## Homo sapiens SP3 (Transcription factor Sp3) [Q02447] (entries 1 to 162 of 325)

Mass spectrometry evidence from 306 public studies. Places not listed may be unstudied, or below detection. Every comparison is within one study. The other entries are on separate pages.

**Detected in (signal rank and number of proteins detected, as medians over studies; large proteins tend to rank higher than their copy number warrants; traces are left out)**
* Merkel cell carcinoma xenograft tumor (Homo sapiens with Mus musculus)	no. 1200 of 11000 (1 study)
* ERα-CALUX cells	no. 1100 of 4700 (1 study)
* cancer cell lines	no. 1700 of 7300 (1 study)
* AMO-1 cells	no. 1600 of 5300 (1 study)
* D283 Med cells	no. 2200 of 9600 (1 study)
* neurons	no. 1800 of 5800 (1 study)
* VCaP cells	no. 2000 of 6300 (2 studies, 1600 to 2400)
* telencephalic organoids	no. 1900 of 5900 (1 study)
* OCI cells	no. 1400 of 2900 (1 study)
* double-positive cells	no. 1900 of 5800 (1 study)
* SU.86.86 cells	no. 2300 of 7900 (1 study)
* PEO1 cells	no. 2000 of 6300 (1 study)
* OV231 cells	no. 2200 of 7200 (1 study)
* monocytes	no. 1700 of 3900 (1 study)
* iPSC-derived retinal pigment epithelium	no. 2400 of 7600 (1 study)
* SEM cells	no. 2600 of 8100 (1 study)
* regulatory T cells	no. 1600 of 3100 (1 study)
* MD55A3 cells	no. 2500 of 7700 (1 study)
* KYSE-270 cells	no. 2700 of 8300 (1 study)
* BeWo b30 cells	no. 1900 of 4000 (1 study)
* CD34+ hematopoietic stem/progenitor cells	no. 2600 of 7000 (1 study)
* CD8+ T cells	no. 1600 of 2600 (1 study)
* embryoid bodies	no. 2700 of 7200 (1 study)
* neural stem cell spheroids	no. 1600 of 2600 (1 study)
* 143B cells	no. 2100 of 4500 (1 study)
* conventional CD4+ T cells	no. 1800 of 3000 (1 study)
* mammary epithelial and breast cancer cell lines	no. 2100 of 4300 (1 study)
* skin tumor	no. 2600 of 6500 (1 study)
* CD3+ T cells	no. 1900 of 3100 (1 study)
* induced regulatory T cells	no. 2000 of 3500 (1 study)
* K029A cells	no. 2800 of 6600 (1 study)
* vertebra bone marrow	no. 2500 of 5400 (1 study)
* iPSC-derived cardiomyocytes	no. 2700 of 6200 (3 studies, 1000 to 3500)
* skin	no. 2500 of 5200 (1 study)
* A-498 cells	no. 3000 of 7400 (1 study)
* AML cells	no. 2800 of 6000 (1 study)
* 451Lu cells	no. 2300 of 4000 (1 study)
* neural progenitor cells	no. 3000 of 6500 (4 studies, 1200 to 4000)
* naive T cells	no. 2700 of 5400 (1 study)
* PANC-1 cells	no. 3300 of 7800 (3 studies, 3100 to 4000)
* MOLT-4 cells	no. 2900 of 6100 (1 study)
* pelvis bone marrow	no. 2800 of 5500 (1 study)
* CD4+ T cells	no. 3300 of 7700 (3 studies, 1400 to 3800)
* HEK293T cells	no. 2900 of 5800 (7 studies, 2100 to 5500)
* OVCAR-3 cells	no. 3600 of 8700 (2 studies, 2200 to 5000)
* CuFi-5 cells	no. 2300 of 3700 (1 study)
* NB4 cells	no. 3000 of 6000 (1 study)
* bone marrow plasma cells	no. 2600 of 4400 (2 studies, 1900 to 3300)
* SW480 cells	no. 3400 of 7400 (4 studies, 2500 to 4600)
* RS4;11 cells	no. 3000 of 5800 (1 study)
* PNT1A cells	no. 2900 of 5300 (1 study)
* SNU-423 cells	no. 3200 of 6600 (1 study)
* renal proximal tubular epithelial cells (Homo sapiens with BK polyomavirus)	no. 3400 of 7500 (1 study)
* BT-20 cells	no. 3600 of 8100 (1 study)
* OV81.2 cells	no. 3400 of 7200 (1 study)
* cortical organoids	no. 3100 of 6100 (1 study)
* renal proximal tubular epithelial cells	no. 3500 of 7500 (1 study)
* SK-MEL-147 cells	no. 3600 of 8000 (1 study)
* A549-ACE2 cells	no. 3000 of 5700 (1 study)
* THP-1 cells	no. 3100 of 6100 (6 studies, 3000 to 4200)
* OCI-AML2 cells	no. 2700 of 4400 (2 studies, 1700 to 3700)
* HAP1 cells	no. 3700 of 8600 (3 studies, 3300 to 4700)
* PC-3 cells	no. 3500 of 7500 (3 studies, 2600 to 4600)
* activated CD4+ T cells	no. 2400 of 3400 (1 study)
* OCI-AML3 cells	no. 2700 of 4500 (2 studies, 1600 to 3900)
* AML blasts	no. 3100 of 5800 (2 studies, 3000 to 3200)
* U937 cells	no. 3000 of 5400 (4 studies, 2600 to 4400)
* NALM-6 cells	no. 3700 of 8100 (1 study)
* SW620 cells	no. 3500 of 7300 (2 studies, 2300 to 4700)
* Hep3B2.1-7 cells	no. 3300 of 6600 (1 study)
* Ramos cells	no. 2700 of 4200 (1 study)
* NCI-H23 cells	no. 3200 of 6100 (2 studies, 2200 to 4200)
* Jurkat cells	no. 3600 of 7500 (8 studies, middle half 3400 to 4000)
* AC16 cells (Homo sapiens with Severe acute respiratory syndrome coronavirus 2)	no. 2800 of 4400 (1 study)
* 22Rv1 cells	no. 3300 of 6300 (2 studies, 3200 to 3400)
* memory T cells	no. 3100 of 5500 (1 study)
* A549-ACE2 cells (Homo sapiens with Severe acute respiratory syndrome coronavirus 2)	no. 3200 of 5700 (1 study)
* RKO cells	no. 3600 of 7300 (2 studies, 2900 to 4300)
* TT cells	no. 3800 of 8100 (1 study)
* Kasumi-1 cells	no. 2800 of 4500 (2 studies, 2100 to 3600)
* THP-1 macrophages	no. 3000 of 5100 (2 studies, 2900 to 3200)
* SNU-C5 cells (Homo sapiens with Escherichia coli)	no. 4100 of 9100 (1 study)
* SK-N-BE(2) cells (Homo sapiens with Human alphaherpesvirus 3)	no. 3200 of 5600 (1 study)
* HFFF-TERT fibroblasts (Homo sapiens with human cytomegalovirus)	no. 3700 of 7300 (1 study)
* peripheral blood mononuclear cells	no. 3400 of 6300 (2 studies, 3100 to 3700)
* CD8+ CAR-T cells	no. 3400 of 6400 (1 study)
* ML-2 cells	no. 3300 of 5800 (1 study)
* A549 cells	no. 3600 of 7000 (8 studies, middle half 2800 to 4000)
* LS180 cells	no. 4500 of 11000 (1 study)
* SNU-C5 cells	no. 3900 of 8000 (1 study)
* NCI-H2030 cells	no. 3300 of 5600 (2 studies, 2800 to 3800)
* acute myeloid leukemia cells	no. 2900 of 4300 (1 study)
* U2OS cells	no. 3600 of 6700 (8 studies, middle half 3000 to 4200)
* induced pluripotent stem cells	no. 3900 of 7700 (6 studies, 3000 to 5200)
* T cells	no. 2800 of 4000 (1 study)
* DLD-1 cells	no. 4300 of 9300 (2 studies, 3500 to 5000)
* HEL cells	no. 3300 of 5500 (1 study)
* A549-ACE2 cells (Homo sapiens with Severe acute respiratory syndrome-related coronavirus)	no. 3400 of 5700 (1 study)
* mobilized peripheral blood CD34+ cells	no. 4100 of 8300 (1 study)
* AsPC-1 cells	no. 3700 of 6700 (1 study)
* A549 cells (Homo sapiens with Influenza A virus)	no. 4200 of 8600 (1 study)
* COR-L24 cells	no. 4200 of 8500 (1 study)
* MCF7 and T47D cells	no. 3900 of 7400 (1 study)
* PLB-985 cells	no. 3500 of 5900 (1 study)
* RH36 cells	no. 3000 of 4300 (1 study)
* luminal progenitor cells	no. 3500 of 5800 (1 study)
* iPSC-derived cardiac cells	no. 3800 of 6800 (1 study)
* K562 cells	no. 4000 of 7700 (9 studies, middle half 3400 to 4900)
* KG-1 cells	no. 3600 of 6000 (1 study)
* A431 cells	no. 4100 of 7900 (1 study)
* H460 cells	no. 3700 of 6500 (1 study)
* Mono-Mac-6 cells	no. 3600 of 6000 (1 study)
* monocyte-derived macrophages	no. 3500 of 5800 (1 study)
* SK-N-BE(2) cells	no. 3800 of 6600 (2 studies, 3200 to 4400)
* HCT116 cells	no. 3800 of 6700 (13 studies, middle half 3200 to 4300)
* pluripotent stem cells	no. 3500 of 5600 (1 study)
* KG-1a cells	no. 3600 of 6000 (1 study)
* HEK293 cells	no. 4000 of 7100 (13 studies, middle half 3600 to 4800)
* CD4+ CAR-T cells	no. 3400 of 5100 (1 study)
* 293T cells (Homo sapiens with Severe acute respiratory syndrome coronavirus 2)	no. 4100 of 7600 (1 study)
* HPAC cells	no. 3700 of 6100 (1 study)
* OE33 cells	no. 3500 of 5500 (1 study)
* embryonic stem cells	no. 4300 of 8100 (4 studies, 3400 to 5300)
* enteroids	no. 3800 of 6300 (1 study)
* blastocyst	no. 3600 of 5800 (1 study)
* urothelial cells	no. 4100 of 7500 (1 study)
* Calu-3 cells	no. 4100 of 7400 (1 study)
* MIA PaCa-2 cells	no. 3700 of 6100 (4 studies, 3100 to 4600)
* Huh7 cells (Homo sapiens with Severe acute respiratory syndrome coronavirus 2)	no. 3700 of 5900 (2 studies, 2900 to 4500)
* cultured breast cell line	no. 4000 of 6900 (1 study)
* urothelial cells (Homo sapiens with BK polyomavirus)	no. 4200 of 7500 (1 study)
* fibroblasts (Homo sapiens with human cytomegalovirus)	no. 3900 of 6600 (1 study)
* LGG275 astrocytoma cells	no. 3500 of 5300 (1 study)
* Ewing sarcoma cells	no. 4100 of 7300 (1 study)
* MDA-MB-468 cells	no. 5000 of 11000 (1 study)
* Panc 10.05 cells	no. 3600 of 5500 (1 study)
* RC-K8 cells	no. 4300 of 7800 (1 study)
* SIG-M5 cells	no. 3700 of 5800 (1 study)
* MM.1S cells	no. 3700 of 5600 (4 studies, 2000 to 5300)
* colon cancer cells	no. 3800 of 6100 (1 study)
* Ishikawa cells	no. 4100 of 6800 (1 study)
* UM-UC-3 cells	no. 3500 of 5200 (1 study)
* MDA-MB-231 cells	no. 4500 of 8500 (6 studies, 2500 to 4900)
* NCI-H1975 cells	no. 4400 of 7900 (1 study)
* glioblastoma cells	no. 4200 of 7200 (1 study)
* EOL-1 cells	no. 3800 of 5900 (1 study)
* mesangial cells	no. 4100 of 6800 (1 study)
* BLM cells	no. 4400 of 7700 (1 study)
* pericytes (Homo sapiens with Severe acute respiratory syndrome coronavirus 2)	no. 4000 of 6500 (1 study)
* HaCaT cells	no. 4500 of 8400 (3 studies, 4000 to 6400)
* SK-MEL-2 cells	no. 4500 of 8000 (1 study)
* pericytes (Homo sapiens with Human immunodeficiency virus 1 with Severe acute respiratory syndrome coronavirus 2)	no. 4000 of 6500 (1 study)
* foreskin fibroblasts	no. 4200 of 7200 (1 study)
* WM239A cells	no. 4200 of 7200 (1 study)
* HT-29 cells	no. 4100 of 6800 (1 study)
* Caco-2 cells	no. 4300 of 7400 (1 study)
* EBC-1 cells	no. 4200 of 7100 (1 study)
* PL-21 cells	no. 3800 of 5700 (1 study)
* fibroblasts (Homo sapiens with Human betaherpesvirus 5)	no. 4200 of 6900 (1 study)
* retinal pigment epithelium	no. 4300 of 7100 (1 study)
* synovial membrane	no. 4200 of 7000 (1 study)
* iPSC-derived myoblasts	no. 3800 of 5700 (1 study)